Arabidopsis thaliana GSTU8 Glutathione S-transferase U8

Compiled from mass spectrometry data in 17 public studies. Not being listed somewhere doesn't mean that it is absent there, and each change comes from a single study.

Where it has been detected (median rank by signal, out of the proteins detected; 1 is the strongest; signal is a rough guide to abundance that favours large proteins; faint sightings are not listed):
- root  #730 of 6600 (5 studies, 520 to 3000)
- seedling  #2100 of 5000 (9 studies, middle half 1900 to 2800)
- whole plant  #2000 of 4800 (2 studies, 1800 to 2300)

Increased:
- lon1-1 mutant vs wild type Col-0 — 8-day-old dark-grown seedlings of Arabidopsis thaliana — 1.7x (n=3)
- nitrogen starvation vs control with nitrogen — Arabidopsis thaliana Col-0 plants — 1.9x (n=4)
- nitrogen starvation vs control with nitrogen, in atg5 knockout — Arabidopsis thaliana plants — 1.9x (n=4)
- nitrogen starvation vs control with nitrogen, in atg8 nine-gene mutant — Arabidopsis thaliana plants — 1.7x (n=4)

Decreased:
- 10 mM KNO3 vs 1 mM KNO3, in Col-0 wild type — roots of 11-day-old Arabidopsis thaliana seedlings — 1.7x (n=4)
- 10 mM KNO3 vs 1 mM KNO3, in anac mutant — roots of 11-day-old Arabidopsis thaliana seedlings — 1.5x (n=3)
- var1-1 mutant vs wild type, under cold stress at 12 °C — whole Arabidopsis thaliana plants — 1.8x (n=3)
- carbon starvation vs control with carbon, in atg7 knockout — Arabidopsis thaliana plants — 1.9x (n=4)

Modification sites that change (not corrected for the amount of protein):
- K209 ubiquitination (K-ε-GG) (Q9SR36): dexamethasone (10 µM, 6 h, VND7 induction) vs mock, in VND7-VP16-GR line — 10-day-old Arabidopsis thaliana seedlings — 1.6x lower (n=4)